Title: Macaca mulatta FDPS – Farnesyl pyrophosphate synthase [F7FI27]

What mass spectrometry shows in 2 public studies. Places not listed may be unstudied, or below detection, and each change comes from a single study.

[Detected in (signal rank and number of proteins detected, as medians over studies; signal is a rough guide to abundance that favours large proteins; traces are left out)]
  adrenal gland — no. 600 of 7100 (1 study)
  liver — no. 580 of 4900 (1 study)
  entorhinal cortex — no. 480 of 1300 (1 study)
  hypothalamus — no. 1200 of 6100 (1 study)
  cecum — no. 1300 of 6500 (1 study)
  carotid artery — no. 1100 of 4500 (1 study)
  duodenum — no. 1200 of 5900 (1 study)
  fallopian tube — no. 1300 of 6400 (1 study)
  skin of back — no. 1200 of 5300 (1 study)
  hippocampus — no. 1300 of 5800 (1 study)
  aortic arch — no. 1200 of 4800 (1 study)
  facial skin — no. 1100 of 3400 (1 study)
  frontal pole — no. 1400 of 6000 (1 study)
  stomach — no. 1600 of 6600 (1 study)
  superior temporal gyrus — no. 1600 of 6000 (1 study)
  spleen — no. 1700 of 6400 (1 study)
  dorsolateral prefrontal cortex — no. 720 of 1100 (1 study)
  uterus — no. 1600 of 4800 (1 study)
  kidney — no. 1900 of 5900 (1 study)
  femoral artery — no. 1600 of 3500 (1 study)
  pancreas — no. 2100 of 5300 (1 study)
  supramarginal gyrus — no. 2300 of 6200 (1 study)
  femoral vein — no. 1700 of 3300 (1 study)
  thyroid gland — no. 2100 of 5000 (1 study)
  ileocecum — no. 2200 of 5300 (1 study)
  pituitary gland — no. 2600 of 7200 (1 study)
  ovary — no. 2300 of 4400 (1 study)

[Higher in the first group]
  elderly (23-27 years) vs young adult (7-8 years) [aortic arch of female rhesus macaques]: 1.8× (n=4)